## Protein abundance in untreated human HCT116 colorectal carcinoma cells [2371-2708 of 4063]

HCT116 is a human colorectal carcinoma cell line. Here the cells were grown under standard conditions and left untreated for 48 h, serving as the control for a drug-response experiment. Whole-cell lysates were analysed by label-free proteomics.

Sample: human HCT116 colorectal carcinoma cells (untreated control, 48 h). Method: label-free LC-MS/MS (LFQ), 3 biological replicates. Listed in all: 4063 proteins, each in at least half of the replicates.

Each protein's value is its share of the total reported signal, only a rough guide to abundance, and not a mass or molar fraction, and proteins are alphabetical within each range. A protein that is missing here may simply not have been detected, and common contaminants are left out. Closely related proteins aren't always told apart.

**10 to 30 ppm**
* AAAS [Q9NRG9]
* AAR2 [Q9Y312]
* ABR [Q12979]
* ACADS [P16219]
* ACOT13 [Q9NPJ3]
* ACTR10 [Q9NZ32]
* ADAM9 [Q13443]
* ADD1 [P35611]
* ADPRS [Q9NX46]
* ALDH4A1 [P30038]
* ALG5 [Q9Y673]
* ALKBH5 [Q6P6C2]
* ANLN [Q9NQW6]
* AP1G1 [O43747]
* AQR [O60306]
* ARHGAP12 [Q8IWW6]
* ARK2N [Q96B23]
* ARMC1 [Q9NVT9]
* ATAD2 [Q6PL18]
* ATE1 [O95260]
* ATL2 [Q8NHH9]
* ATP6AP2 [O75787]
* ATP6V0A1 [Q93050]
* ATP6V1G1 [O75348]
* ATP6V1H [Q9UI12]
* ATXN2 [Q99700]
* BCAT2 [O15382]
* BCL10 [O95999]
* BCL2L13 [Q9BXK5]
* BICD2 [Q8TD16]
* BRAT1 [Q6PJG6]
* BRD2 [P25440]
* BTAF1 [O14981]
* BUD23 [O43709]
* CAMK2G [Q13555]
* CASP7 [P55210]
* CAVIN3 [Q969G5]
* CBFB [Q13951]
* CC2D1A [Q6P1N0]
* CC2D1B [Q5T0F9]
* CCDC50 [Q8IVM0]
* CCNB1 [P14635]
* CD55 [P08174]
* CENPV [Q7Z7K6]
* CETN2 [P41208]
* CFAP298 [P57076]
* CHAMP1 [Q96JM3]
* CLPTM1L [Q96KA5]
* COA4 [Q9NYJ1]
* COASY [Q13057]
* COG2 [Q14746]
* COIL [P38432]
* COMMD3 [Q9UBI1]
* COPS7B [Q9H9Q2]
* CPSF7 [Q8N684]
* CRIP2 [P52943]
* CRNKL1 [Q9BZJ0]
* CTSA [P10619]
* CTU1 [Q7Z7A3]
* CTU2 [Q2VPK5]
* CWC27 [Q6UX04]
* CYP51A1 [Q16850]
* DAG1 [Q14118]
* DCAF13 [Q9NV06]
* DCK [P27707]
* DCTD [P32321]
* DCUN1D1 [Q96GG9]
* DCUN1D5 [Q9BTE7]
* DDX10 [Q13206]
* DDX50 [Q9BQ39]
* DNAJC13 [O75165]
* DNASE2 [O00115]
* DOCK7 [Q96N67]
* DRAP1 [Q14919]
* DSC2 [Q02487]
* DUSP3 [P51452]
* DYNLT1 [P63172]
* ECSIT [Q9BQ95]
* EHBP1L1 [Q8N3D4]
* EIF2B3 [Q9NR50]
* EIF2B4 [Q9UI10]
* EIF2D [P41214]
* EIF4E2 [O60573]
* EIF4EBP1 [Q13541]
* ERAL1 [O75616]
* ERC1 [Q8IUD2]
* ERCC6L [Q2NKX8]
* ERRFI1 [Q9UJM3]
* EXOSC1 [Q9Y3B2]
* EXOSC2 [Q13868]
* EXOSC8 [Q96B26]
* FAF1 [Q9UNN5]
* FAM50A [Q14320]
* FAM91A1 [Q658Y4]
* FDFT1 [P37268]
* FERMT2 [Q96AC1]
* FKBP8 [Q14318]
* FLYWCH2 [Q96CP2]
* GALNT2 [Q10471]
* GCAT [O75600]
* GEMIN4 [P57678]
* GGH [Q92820]
* GNA11 [P29992]
* GNPNAT1 [Q96EK6]
* GNS [P15586]
* GOLM2 [Q6P4E1]
* GPC1 [P35052]
* GTF2E2 [P29084]
* GTF3C5 [Q9Y5Q8]
* HAGH [Q16775]
* HDDC2 [Q7Z4H3]
* HEBP1 [Q9NRV9]
* HIRIP3 [Q9BW71]
* HMCES [Q96FZ2]
* HNRNPLL [Q8WVV9]
* HPCAL1/HPCA [P37235]
* HPF1 [Q9NWY4]
* HTRA2 [O43464]
* IFIT5 [Q13325]
* IGF2R [P11717]
* INPP5F [Q9Y2H2]
* INTS4 [Q96HW7]
* INTS9 [Q9NV88]
* IRF2BP2 [Q7Z5L9]
* IWS1 [Q96ST2]
* JMJD6 [Q6NYC1]
* KDM1A [O60341]
* KIF11 [P52732]
* KIF15 [Q9NS87]
* KIFC1 [Q9BW19]
* KLC3 [Q6P597]
* KRI1 [Q8N9T8]
* LARP7 [Q4G0J3]
* LEMD3 [Q9Y2U8]
* LHPP [Q9H008]
* LLGL2 [Q6P1M3]
* LPCAT1 [Q8NF37]
* LRRC40 [Q9H9A6]
* LSG1 [Q9H089]
* LSM12 [Q3MHD2]
* LSM14A [Q8ND56]
* LSM14B [Q9BX40]
* LSM7 [Q9UK45]
* LUZP1 [Q86V48]
* LYN [P07948]
* MACROH2A2 [Q9P0M6]
* MAD1L1 [Q9Y6D9]
* MAEA [Q7L5Y9]
* MAGT1 [Q9H0U3]
* MAIP1 [Q8WWC4]
* MALT1 [Q9UDY8]
* MAVS [Q7Z434]
* MCU [Q8NE86]
* MEAF6 [Q9HAF1]
* MED20 [Q9H944]
* MEPCE [Q7L2J0]
* METTL15/METTL15P1 [A6NJ78]
* MFAP1 [P55081]
* MINPP1 [Q9UNW1]
* MMUT [P22033]
* MORF4L1 [Q9UBU8]
* MRPL16 [Q9NX20]
* MRPL40 [Q9NQ50]
* MRPL41 [Q8IXM3]
* MRPL42 [Q9Y6G3]
* MRPS10 [P82664]
* MRPS11 [P82912]
* MRPS21 [P82921]
* MRPS25 [P82663]
* MRPS5 [P82675]
* MRPS9 [P82933]
* MST1R [Q04912]
* NAPG [Q99747]
* NDUFA12 [Q9UI09]
* NDUFB3 [O43676]
* NDUFB5 [O43674]
* NDUFB8 [O95169]
* NDUFS8 [O00217]
* NDUFV3 [P56181]
* NFIC [P08651]
* NFS1 [Q9Y697]
* NFXL1 [Q6ZNB6]
* NMD3 [Q96D46]
* NOA1 [Q8NC60]
* NOC4L [Q9BVI4]
* NOL10 [Q9BSC4]
* NOL3 [O60936]
* NOL7 [Q9UMY1]
* NOP10 [Q9NPE3]
* NOP53 [Q9NZM5]
* NPC1 [O15118]
* NSDHL [Q15738]
* NSUN5 [Q96P11]
* NTPCR [Q9BSD7]
* NUBP1 [P53384]
* NUCKS1 [Q9H1E3]
* NUDT1 [P36639]
* NXN [Q6DKJ4]
* OAS3 [Q9Y6K5]
* OCLN [Q16625]
* P3H1 [Q32P28]
* PACSIN3 [Q9UKS6]
* PC [P11498]
* PCM1 [Q15154]
* PCYT2 [Q99447]
* PDCL3 [Q9H2J4]
* PDHX [O00330]
* PELO [Q9BRX2]
* PEX14 [O75381]
* PHF6 [Q8IWS0]
* PIH1D1 [Q9NWS0]
* PIP4K2A [P48426]
* PITHD1 [Q9GZP4]
* PM20D2 [Q8IYS1]
* PMVK [Q15126]
* POFUT1 [Q9H488]
* POGLUT3 [Q7Z4H8]
* POGZ [Q7Z3K3]
* POLDIP2 [Q9Y2S7]
* POLE3 [Q9NRF9]
* PPAN [Q9NQ55]
* PPCS [Q9HAB8]
* PPM1A [P35813]
* PPP1R9B [Q96SB3]
* PPP2R5E [Q16537]
* PQBP1 [O60828]
* PRAF2 [O60831]
* PRKCD [Q05655]
* PSMF1 [Q92530]
* PSMG2 [Q969U7]
* PSMG3 [Q9BT73]
* PSPH [P78330]
* PTGFRN [Q9P2B2]
* PUDP [Q08623]
* PURA [Q00577]
* RAB5A [P20339]
* RABEP1 [Q15276]
* RABGGTB [P53611]
* RACGAP1 [Q9H0H5]
* RAI14 [Q9P0K7]
* RANBP9 [Q96S59]
* RAP2C [Q9Y3L5]
* RBBP6 [Q7Z6E9]
* RBM22 [Q9NW64]
* RBM27 [Q9P2N5]
* RCL1 [Q9Y2P8]
* RIC8A [Q9NPQ8]
* RNASEH2A [O75792]
* RNF114 [Q9Y508]
* ROCK1 [Q13464]
* RPL7L1 [Q6DKI1]
* RPUSD2 [Q8IZ73]
* RRAS2 [P62070]
* S100A9 [P06702]
* SAAL1 [Q96ER3]
* SACM1L [Q9NTJ5]
* SAP30BP [Q9UHR5]
* SCAF4 [O95104]
* SCPEP1 [Q9HB40]
* SCRN2 [Q96FV2]
* SCYL2 [Q6P3W7]
* SDAD1 [Q9NVU7]
* SDF2 [Q99470]
* SDSL [Q96GA7]
* SEC24B [O95487]
* SFXN3 [Q9BWM7]
* SH3GLB1 [Q9Y371]
* SH3PXD2B [A1X283]
* SLC7A5 [Q01650]
* SMARCAD1 [Q9H4L7]
* SMN1 [Q16637]
* SNAP29 [O95721]
* SPAG7 [O75391]
* SPINT2 [O43291]
* SPOUT1 [Q5T280]
* SREK1 [Q8WXA9]
* SRXN1 [Q9BYN0]
* SSNA1 [O43805]
* SSU72 [Q9NP77]
* STK3 [Q13188]
* STT3B [Q8TCJ2]
* STX5 [Q13190]
* STX7 [O15400]
* STXBP1 [P61764]
* SUN1 [O94901]
* SUPV3L1 [Q8IYB8]
* SYNGR2 [O43760]
* TAB1 [Q15750]
* TAX1BP3 [O14907]
* TEX10 [Q9NXF1]
* TFCP2 [Q12800]
* THOC3 [Q96J01]
* THYN1 [Q9P016]
* TICAM2/TMED7 [Q86XR7]
* TIMM13 [Q9Y5L4]
* TIMM17A [Q99595]
* TIMM50 [Q3ZCQ8]
* TM9SF2 [Q99805]
* TM9SF3 [Q9HD45]
* TM9SF4 [Q92544]
* TMEM165 [Q9HC07]
* TMEM214 [Q6NUQ4]
* TMEM263 [Q8WUH6]
* TMX2 [Q9Y320]
* TOMM7 [Q9P0U1]
* TOX4 [O94842]
* TPRKB [Q9Y3C4]
* TRAPPC3 [O43617]
* TRIM65 [Q6PJ69]
* TRIOBP [Q9H2D6]
* TRIP13 [Q15645]
* TRNT1 [Q96Q11]
* TRRAP [Q9Y4A5]
* TSTD1 [Q8NFU3]
* TTC19 [Q6DKK2]
* TUBGCP2 [Q9BSJ2]
* TXNDC9 [O14530]
* UACA [Q9BZF9]
* UBL4A [P11441]
* UBR5 [O95071]
* UBXN7 [O94888]
* UQCC2 [Q9BRT2]
* UTP20 [O75691]
* UTP6 [Q9NYH9]
* UTRN [P46939]
* VAMP2 [P63027]
* VTI1A [Q96AJ9]
* VTI1B [Q9UEU0]
* WDR26 [Q9H7D7]
* WDR55 [Q9H6Y2]
* WDR82 [Q6UXN9]
* WTAP [Q15007]
* XRCC1 [P18887]
* YJU2 [Q9BW85]
* YLPM1 [P49750]
* ZC3H11A [O75152]
* ZFAND1 [Q8TCF1]
* ZNFX1 [Q9P2E3]